FBLN5 Fibulin-5, Homo sapiens [Q9UBX5]

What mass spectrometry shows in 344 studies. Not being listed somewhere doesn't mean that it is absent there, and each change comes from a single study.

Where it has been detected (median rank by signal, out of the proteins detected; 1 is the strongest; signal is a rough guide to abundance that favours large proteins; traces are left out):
thoracic aorta: rank 90 of 6800 (1 study)
infrarenal aorta: rank 65 of 2300 (1 study)
gastric tumor stroma: rank 58 of 1500 (1 study)
femoral artery: rank 110 of 3600 (1 study)
aortic valve: rank 160 of 3800 (1 study)
carotid artery: rank 110 of 1200 (2 studies, 65 to 160)
pancreatic tumor stroma: rank 210 of 1900 (1 study)
carotid atherosclerotic plaque: rank 270 of 3000 (2 studies, 120 to 420)
fibroblastic foci: rank 230 of 2000 (2 studies, 160 to 290)
mature scar: rank 200 of 1400 (1 study)
gastric tumor tissue immune cells: rank 220 of 1600 (1 study)
pancreatic neuroendocrine neoplasm: rank 460 of 7000 (1 study)
left ventricle myocardium: rank 310 of 2800 (1 study)
amniotic fluid: rank 240 of 1700 (2 studies, 230 to 250)
arterial media: rank 150 of 670 (1 study)
trigeminal ganglion: rank 290 of 2300 (1 study)
intracranial artery: rank 130 of 420 (1 study)
pancreatic tumor: rank 460 of 5100 (4 studies, 360 to 900)
pancreatic stroma: rank 300 of 2000 (1 study)
myocardium: rank 360 of 2800 (1 study)
skin dermal-epidermal junction: rank 210 of 920 (1 study)
bile duct: rank 370 of 2800 (2 studies, 270 to 470)
umbilical artery: rank 160 of 500 (1 study)
right atrial appendage: rank 470 of 3900 (1 study)
lung alveoli: rank 310 of 1700 (1 study)
urine: rank 230 of 900 (13 studies, middle half 140 to 330)
retinal pigment epithelium: rank 670 of 7100 (1 study)
lung fibroblasts on scaffold: rank 160 of 390 (1 study)
heart: rank 540 of 4300 (2 studies, 470 to 600)
lung: rank 440 of 2900 (10 studies, middle half 290 to 780)
mammary gland: rank 260 of 950 (1 study)
iPSC-derived retinal pigment epithelium: rank 740 of 7600 (1 study)
cerebrospinal fluid: rank 250 of 780 (23 studies, middle half 220 to 330)
transplanted colon organoids: rank 650 of 4700 (1 study)
oral squamous cell carcinoma: rank 670 of 4600 (1 study)
mural thrombus: rank 420 of 1700 (1 study)
mitral valve: rank 450 of 1900 (2 studies, 330 to 570)
right atrium: rank 770 of 5200 (2 studies, 710 to 820)
intervertebral disc: rank 410 of 1400 (1 study)
left atrium: rank 820 of 5300 (1 study)
left atrial appendage: rank 550 of 2200 (1 study)
sural nerve: rank 360 of 920 (1 study)
breast: rank 610 of 2600 (5 studies, 200 to 1700)
tumor: rank 950 of 6200 (1 study)
liver metastasis: rank 1000 of 7000 (1 study)
skin: rank 730 of 3400 (9 studies, middle half 530 to 1300)
meninges: rank 720 of 3100 (1 study)
outer annulus fibrosus: rank 540 of 1500 (1 study)
urinary bladder: rank 780 of 3100 (2 studies, 760 to 810)
placental villi: rank 820 of 3200 (1 study)
medulloblastoma tumor: rank 1300 of 8300 (1 study)
blood plasma: rank 360 of 590 (9 studies, middle half 300 to 400)
colorectal adenoma: rank 1100 of 5200 (2 studies, 930 to 1200)
placental villi (Homo sapiens with Zika virus): rank 850 of 3200 (1 study)
glomerulus: rank 820 of 2900 (2 studies, 480 to 1200)
lung airway cells: rank 580 of 1500 (1 study)
interventricular septum: rank 1100 of 5400 (1 study)
ovarian carcinoma: rank 1000 of 4400 (1 study)
intestine: rank 780 of 2600 (1 study)
aqueous humor: rank 600 of 1500 (2 studies, 500 to 690)
medulla-derived Silk-Ovarioids: rank 370 of 580 (1 study)
glioblastoma: rank 1200 of 6400 (3 studies, 630 to 4000)
skeletal muscle: rank 840 of 3000 (9 studies, middle half 520 to 1100)
cortex-derived Silk-Ovarioids: rank 380 of 580 (1 study)
medulloblastoma: rank 1400 of 7700 (2 studies, 1300 to 1500)
articular cartilage: rank 980 of 3800 (2 studies, 330 to 1600)
sweat: rank 480 of 920 (2 studies, 480 to 490)
subcutaneous adipose tissue: rank 890 of 3100 (4 studies, 530 to 1100)
exocrine pancreas parenchyma: rank 820 of 2500 (1 study)
soleus muscle: rank 1100 of 4700 (2 studies, 1000 to 1300)
NP/inner annulus fibrosus: rank 530 of 990 (1 study)
nasal mucosa: rank 1100 of 4000 (1 study)
lung tumor: rank 1200 of 4700 (5 studies, 560 to 1600)
prostate: rank 890 of 2500 (4 studies, 460 to 2300)
left ventricle: rank 1300 of 5000 (5 studies, 270 to 1500)
occipital artery: rank 1100 of 4200 (1 study)
surgical drain fluid: rank 730 of 1700 (1 study)
glomeruli: rank 1100 of 3800 (2 studies, 680 to 1500)
melanoma: rank 1400 of 6100 (2 studies, 760 to 2000)
thyroid gland: rank 1200 of 4100 (2 studies, 820 to 1500)
meningioma: rank 500 of 760 (2 studies, 280 to 720)
testis: rank 830 of 2000 (1 study)
inner annulus fibrosus: rank 590 of 970 (1 study)
paraganglioma: rank 1100 of 3500 (1 study)
heart left ventricle: rank 1200 of 4300 (4 studies, 920 to 1500)
adrenal gland: rank 1500 of 6300 (3 studies, 130 to 1700)
alveoli: rank 730 of 1400 (1 study)
tonsil: rank 1400 of 5000 (1 study)
intervertebral disc (Homo sapiens with Mycobacterium tuberculosis): rank 760 of 1400 (1 study)
esophagus: rank 1600 of 5800 (3 studies, 520 to 2100)
visceral adipose tissue: rank 980 of 2300 (3 studies, 540 to 1300)
epithelium overlying fibroblastic foci: rank 1000 of 2500 (1 study)
gingival fibroblasts (Homo sapiens with Human alphaherpesvirus 1): rank 1500 of 5200 (1 study)
temporal artery: rank 1400 of 4200 (1 study)
pheochromocytoma cells: rank 1300 of 3600 (1 study)
kidney: rank 1400 of 4200 (4 studies, 1200 to 2400)
craniopharyngioma: rank 1300 of 3600 (1 study)
breast tumor: rank 1400 of 4100 (5 studies, 1100 to 2400)
liver spheroids: rank 1700 of 5900 (1 study)
rectal cancer: rank 1400 of 4000 (1 study)
stem cell-derived cardiomyocyte aggregates: rank 1400 of 4000 (1 study)
metastatic tumor: rank 1000 of 2100 (1 study)
colon: rank 1500 of 4300 (7 studies, 760 to 2200)
colorectal tumor: rank 1400 of 4000 (5 studies, 1200 to 1900)
metastatic pancreatic ductal adenocarcinoma tumor: rank 1900 of 7000 (1 study)
drain fluid: rank 900 of 1500 (1 study)
olfactory mucosa: rank 1400 of 3300 (1 study)
ovary: rank 1100 of 2300 (1 study)
sonicate fluid: rank 1300 of 2700 (1 study)
coronary artery smooth muscle cells: rank 1500 of 3600 (2 studies, 1200 to 1700)
tear fluid: rank 1200 of 2400 (3 studies, 780 to 1500)
bronchoalveolar lavage fluid: rank 1100 of 1800 (1 study)
liver: rank 1800 of 4700 (11 studies, middle half 1600 to 2400)
thrombus: rank 1100 of 1800 (2 studies, 850 to 1300)
kidney tubulointerstitium: rank 2200 of 6800 (1 study)
skeletal muscle fibers: rank 1200 of 2200 (5 studies, 1100 to 1600)
lymph node: rank 1200 of 2000 (1 study)
jejunal mucosa: rank 2200 of 6400 (1 study)
decidua: rank 1200 of 1900 (1 study)
adrenal medulla: rank 1400 of 2400 (1 study)
bile: rank 1300 of 2000 (2 studies)
seminal vesicle: rank 1200 of 1800 (1 study)
pancreatic tumor epithelium: rank 1700 of 3200 (1 study)
dermal fibroblasts: rank 2400 of 6100 (4 studies, 660 to 4300)
myospheres: rank 1500 of 2500 (1 study)
endometrium: rank 1900 of 4000 (1 study)
anus: rank 1500 of 2600 (1 study)
appendix: rank 1400 of 2000 (1 study)
colon submucosa/wall: rank 1700 of 3000 (1 study)
cerebral organoids: rank 2400 of 5700 (2 studies, 2000 to 2800)
colon mucosa: rank 2000 of 3700 (4 studies, 1500 to 2300)
small airway: rank 1700 of 2600 (1 study)
cardiac fibroblasts: rank 1600 of 2400 (1 study)
pleura: rank 2700 of 5500 (1 study)
honeycomb cyst airway: rank 2100 of 3500 (1 study)
Merkel cell carcinoma xenograft tumor (Homo sapiens with Mus musculus): rank 3800 of 11000 (1 study)
ovarian tumor: rank 3100 of 7300 (3 studies, 940 to 3500)
platelets: rank 2300 of 3800 (2 studies, 2100 to 2500)
ileum: rank 2300 of 3500 (1 study)
exocrine pancreas: rank 3100 of 6700 (1 study)
fibroblasts: rank 2700 of 4700 (2 studies, 2500 to 2900)
synovial membrane: rank 3300 of 7000 (1 study)
aortic smooth muscle cells: rank 3000 of 5300 (1 study)
lentoid bodies: rank 3900 of 8700 (1 study)
substantia nigra: rank 3000 of 5200 (1 study)
Burkitt lymphoma tumor: rank 2900 of 4900 (1 study)
head and neck squamous cell carcinoma tumor: rank 4100 of 9200 (1 study)
valve interstitial cells: rank 3800 of 7600 (1 study)
mammary xenograft tumor (Homo sapiens with Mus musculus): rank 3900 of 8100 (1 study)
midbrain organoids: rank 3500 of 6300 (1 study)
IMR-90 cells: rank 3900 of 7500 (1 study)
high-grade glioma: rank 3100 of 4600 (1 study)
skin fibroblasts: rank 3300 of 5000 (4 studies, 2500 to 4200)
colon goblet cells: rank 3800 of 6800 (1 study)
pancreas: rank 3800 of 6400 (3 studies, 1300 to 3800)
iPSC-derived astrocytes (Homo sapiens with JC polyomavirus): rank 4600 of 7600 (1 study)
choroid plexus organoids: rank 4300 of 6300 (1 study)
hepatic stellate cells: rank 4500 of 6400 (1 study)
placenta barrier model: rank 4800 of 7000 (1 study)
hippocampal graft (Homo sapiens with Mus musculus): rank 5200 of 7600 (1 study)

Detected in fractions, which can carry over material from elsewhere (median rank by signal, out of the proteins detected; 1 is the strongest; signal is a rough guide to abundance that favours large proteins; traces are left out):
aorta, anion exchange early peak: rank 14 of 1200 (1 study)
aorta, anion exchange late peak: rank 24 of 1200 (1 study)
aorta, whole extract: rank 37 of 1200 (1 study)
ASC52telo cells, extracellular vesicles: rank 110 of 3700 (1 study)
aorta, heparin cation exchange peak: rank 110 of 1900 (1 study)
lung, extracellular matrix: rank 51 of 320 (1 study)
dental pulp stem cells, culture medium: rank 140 of 2300 (1 study)
brain tumor, extracellular matrix: rank 59 of 340 (1 study)
salivary pellicle, 3-min pellicle: rank 75 of 440 (1 study)
mesenchymal stromal cells, extracellular vesicles: rank 170 of 2200 (1 study)
cerebral organoids, extracellular vesicles: rank 140 of 1300 (1 study)
adipose-derived mesenchymal stromal cells, culture medium: rank 250 of 3700 (2 studies, 230 to 260)
salivary pellicle, pellicle: rank 68 of 260 (1 study)
lung scaffold, decellularized extracellular matrix: rank 100 of 480 (1 study)
lung, insoluble fraction: rank 180 of 1400 (1 study)
cerebrospinal fluid, extracellular vesicles: rank 170 of 1300 (1 study)
endometrial stromal cells, culture medium: rank 130 of 620 (1 study)
stem cells from human exfoliated deciduous teeth, culture medium: rank 250 of 2100 (1 study)
adipose-derived stem cells, culture medium: rank 140 of 700 (1 study)
cancer-associated fibroblasts, culture medium: rank 360 of 4100 (1 study)
adipocytes, culture medium: rank 220 of 1600 (1 study)
cerebral cortex, microvessels: rank 440 of 6100 (1 study)
iPSC-derived astrocytes, culture medium: rank 320 of 3100 (1 study)
fibroblasts, culture medium: rank 150 of 620 (1 study)
lung, soluble fraction: rank 290 of 2300 (1 study)
cerebrospinal fluid, bead-enriched fraction: rank 240 of 1500 (1 study)
skin, soluble ECM extract: rank 190 of 700 (1 study)
bone marrow mesenchymal stromal cells, culture medium: rank 330 of 1900 (1 study)
pancreatic stellate cells, culture medium: rank 360 of 2100 (1 study)
HEK293T cells, culture medium: rank 320 of 1600 (1 study)
amniotic mesenchymal stem cells, culture medium: rank 260 of 970 (1 study)
blood plasma, extracellular vesicles: rank 260 of 930 (3 studies, 200 to 310)
skin, amyloid fibril extract: rank 430 of 1900 (1 study)
HEK293 cells, culture medium: rank 540 of 2500 (1 study)
breast fibroblasts, extracellular vesicles: rank 490 of 1900 (1 study)
lung, extracellular vesicles: rank 500 of 1800 (1 study)
HUVEC, culture medium: rank 840 of 3100 (1 study)
engineered vascular tissue, ECM-enriched extract (guanidine): rank 1800 of 7800 (1 study)
SW480 cells, culture medium: rank 1500 of 5100 (1 study)
engineered vascular tissue, soluble extract: rank 2200 of 8100 (1 study)

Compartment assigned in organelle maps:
endoplasmic reticulum (UniProt gives secreted and extracellular space): MRC-5 cells, fibroblasts
cytosol (UniProt gives secreted and extracellular space): SGBS preadipocytes

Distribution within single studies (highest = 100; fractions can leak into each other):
white adipose tissue 100, stromal vascular fraction 15
cancer-associated fibroblasts culture medium 100, colorectal cancer cell lines culture medium 15, lung cancer cell lines culture medium 15, pancreatic cancer cell lines culture medium 13
fractions of blood plasma: extracellular vesicles 100, whole 43, depleted of abundant proteins 22
gastric tumor stroma 100, gastric tumor tissue immune cells 17, gastric tumor tissue 2
fractions of aorta: anion exchange early peak 100, anion exchange late peak 36, whole extract 16
fractions of aorta: anion exchange late peak 100, whole extract 49, heparin cation exchange peak 31

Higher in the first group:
IPF normal-appearing alveoli vs nonfibrotic control alveoli, in laser-capture microdissected formalin-fixed lung tissue from humans: 2.4-fold (n=11)
osteogenic induction for 14 days vs growth medium (day 0), mock control cells, in human ASC/TERT1 adipose-derived mesenchymal stem cells carrying an empty vector: 3.1-fold (n=3)
pulmonary arterial hypertension vs healthy control, in blood plasma from adult humans: 1.6-fold (n=76)
failed fistula with neointimal hyperplasia vs initial fistula surgery, in anastomotic cephalic vein tissue of end-stage renal disease patients on hemodialysis: 3.1-fold (n=5)
development group (neonates and infants) vs children and adults, in brain microvessels isolated from post-mortem human cortex: 5.8-fold (n=10)
L37AY40A mutant anastellin (30 µM, 24 h) vs untreated, in conditioned basal media from primary human coronary artery smooth muscle cells: 1.7-fold (n=3)
embryoid body differentiation vs undifferentiated stem cells, in embryoid bodies differentiated from human HS980 embryonic stem cells vs human HS980 embryonic stem cells: 1.4-fold (n=3)
invasive carcinoma vs FOXJ1-negative epithelium, in laser-microdissected epithelial cells from human fallopian tube lesions and high-grade serous carcinoma: 3.6-fold (n=6)
Sendai virus (8 h) vs uninfected, in human fibroblast cells: 1.3-fold (n=2)
differentiated glioma cells vs glioma stem-like cells, in conditioned medium of patient-derived human glioblastoma cell lines MGG4, MGG6 and MGG8: quantified only in differentiated cells (n=3)
non-peripartum cardiomyopathy vs healthy donors, in left ventricular myocardium of adult women: 2.6-fold (n=4)
DMAG-17 (3 days) vs untreated, in proliferative early-passage human IMR90 lung fibroblasts: 3.2-fold (n=3)
serum starvation (0.01% FBS, 1 day) vs complete medium, in proliferative early-passage human IMR90 lung fibroblasts: 1.5-fold (n=3)
pro-fibrotic conditions (no bFGF, higher seeding density) vs control (bFGF), in decellularized extracellular matrix deposited by iPSC-derived cardiac fibroblasts: 7.1-fold (n=3)
HFrEF with right ventricular dysfunction vs non-failing donor hearts, in left ventricular myocardium of human hearts: 2.3-fold (n=10)
lymphocyte-rich hepatocellular carcinoma vs adjacent normal tissue, in formalin-fixed paraffin-embedded liver tissue from patients with hepatocellular carcinoma: 2.1-fold (n=13)
severe alcohol-related hepatitis vs healthy liver, in RIPA-soluble protein fraction of human liver tissue: 11-fold (n=11)
severe alcohol-related hepatitis vs healthy liver, in RIPA-insoluble protein fraction of human liver tissue: 2.1-fold (n=11)
autoimmune hepatitis vs metabolic dysfunction-associated steatotic liver disease, in liver tissue of adults: 1.6-fold (n=15)
idiopathic pulmonary fibrosis vs non-ILD control, in soluble protein fraction of human lung tissue: 2.7-fold (n=5)
baicalein vs control, both stimulated with TGF-β1, in human MRC-5 lung fibroblast cells: 2.6-fold (n=3)
acinar cell carcinoma vs normal, in formalin-fixed paraffin-embedded pancreas tissue from people: 6-fold (n=9)
pancreatoblastoma vs normal, in formalin-fixed paraffin-embedded pancreas tissue from people: 5-fold (n=9)
pancreatic ductal adenocarcinoma vs normal, in formalin-fixed paraffin-embedded pancreas tissue from people: 3.1-fold (n=9)
10 µM TBBPA vs DMSO (8 days), in in vitro differentiated human SGBS adipocytes: 1.7-fold (n=4)
recipients 4 weeks after transplantation vs donors before transplantation, in urine of people in living kidney transplantation: 3-fold (n=23)
recipients 1 year after transplantation vs donors before transplantation, in urine of people in living kidney transplantation: 4-fold (n=4)

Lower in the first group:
gefitinib (48 h) vs untreated, both with control siRNA, in human A431 epidermoid carcinoma cells: 1.5-fold (n=3)
HSL siRNA knockdown vs control GFP siRNA, in conditioned medium of human adipocytes differentiated in culture from adipose-derived stem cells: 1.6-fold (n=8)
adrenocortical tumour vs normal adrenal tissue, in adrenal gland tissue from children: 6.4-fold (n=32)
CHIR99021 plus IFN-gamma vs IFN-gamma alone, in concentrated conditioned medium of human bone marrow-derived multipotent stromal cells cultured in serum-free medium: 1.8-fold (n=4)
triple-negative breast tumor vs matched adjacent non-tumor tissue, in surgically resected breast tissue from patients with triple-negative breast cancer: 2.9-fold (n=9)
complicated lesion vs atheromatous plaque, in human carotid artery tissue: quantified only in Atheroma (n=5)
0.1% blood spike-in vs no blood, in cerebrospinal fluid from human donors: 1.7-fold (n=4)
rosiglitazone vs solvent control, in adipocytes differentiated in culture from stromal vascular fraction cells of human subcutaneous adipose tissue: 1.8-fold (n=7)
HSV-1 infection 36 h vs 0 h, in human gingival fibroblasts cultured in vitro: 1.8-fold (n=3)
HSV-1 infection 48 h vs 0 h, in human gingival fibroblasts cultured in vitro: 1.6-fold (n=3)
HCMV infection (48 h) vs mock, in wild-type cells, in human HFF-1 foreskin fibroblasts: 1.6-fold (n=4)
HCMV infection (72 h) vs mock, in wild-type cells, in human HFF-1 foreskin fibroblasts: quantified only in WT mock 72h (n=4)
vaccinia virus infection (18 h) vs mock, in human HFFF-TERT fibroblasts, cell-surface glycoprotein enrichment: 3.4-fold (n=2)
Inflachromene (5 days) vs untreated, in proliferative early-passage human IMR90 lung fibroblasts: 2-fold (n=3)
iPSC 201B7 vs parental dermal fibroblasts, in human induced pluripotent stem cells 201B7 vs human dermal fibroblasts HDF1388 in culture: quantified only in Fibroblasts (n=3)
aneurysm tissue without thrombus vs control aorta, in infrarenal abdominal aorta tissue from human adults: 15-fold (n=5)
lung tumor vs normal tumor-adjacent tissue, in lung tissue of non-small cell lung cancer patients: 2.4-fold (n=25)
squamous cell carcinoma vs adenocarcinoma, in early-stage non-small cell lung cancer tumours: 1.5-fold (n=32)
large cell carcinoma vs adenocarcinoma, in early-stage non-small cell lung cancer tumours: 1.8-fold (n=22)
12 h after enzymatic dissociation vs undissociated monolayer, in human induced pluripotent stem cell-derived retinal pigment epithelium monolayers: 6.4-fold (n=3)
48 h after enzymatic dissociation vs undissociated monolayer, in human induced pluripotent stem cell-derived retinal pigment epithelium monolayers: 6.5-fold (n=3)
differentiation for 10 days vs undifferentiated, wild type, in human SH-SY5Y neuroblastoma cells: 13-fold (n=3)
7 days after wounding vs 1 day after wounding, in full-thickness skin biopsies from leg wounds of healthy older adults: 1.7-fold (n=14)

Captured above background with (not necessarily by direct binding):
PRICKLE3 miniTurboID vs miniTurboID alone, in streptavidin pull-downs of biotinylated proteins from human HEK293 T-REx cells expressing miniTurboID-V5: quantified only in PRICKLE3 bait (n=5)

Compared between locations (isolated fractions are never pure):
anion exchange late peak vs protein extract, in guanidine-HCl extracts of thoracic aortic aneurysm tissue from patients: 2.1-fold higher (n=4)
anion exchange early peak vs protein extract, in guanidine-HCl extracts of thoracic aortic aneurysm tissue from patients: 6.3-fold higher (n=3)
anion exchange late peak vs early peak, in guanidine-HCl extracts of thoracic aortic aneurysm tissue from patients: 2.7-fold lower (n=3)
density fraction 4 (endo-lysosomal-enriched EVs) vs fraction 1 (plasma membrane-enriched EVs), in extracellular vesicles isolated by density gradient from postmortem brain tissue of individuals with Alzheimer's disease: 3.9-fold higher (n=8)
CAF secretome vs colorectal cancer cell secretome, in Homo sapiens culture medium: 5.4-fold higher (n=9)
extracellular vesicles vs input CSF, in Homo sapiens cerebrospinal fluid: 4.2-fold higher (n=2, technical repeats)
epithelium overlying fibroblastic foci vs IPF alveoli, in laser-capture microdissected formalin-fixed lung tissue from humans: 4-fold lower (n=11)
tumor cell regions vs cancer-associated fibroblast regions, in Homo sapiens: 46-fold lower (n=3)
blood vessels vs alveoli, in laser-microdissected formalin-fixed paraffin-embedded lung sections from people with idiopathic pulmonary fibrosis: 4.7-fold higher (n=3)
islets vs exocrine tissue, non-pregnant, in Homo sapiens: 2.3-fold lower (n=6)
stroma vs tumor epithelium, in Homo sapiens: 14-fold higher (n=15)
tumor cell compartment vs stroma compartment, primary tumor, in Homo sapiens: quantified only in Primary stroma (n=12)
whole adipose tissue vs stromal vascular fraction, in Homo sapiens: 5.3-fold higher (n=7)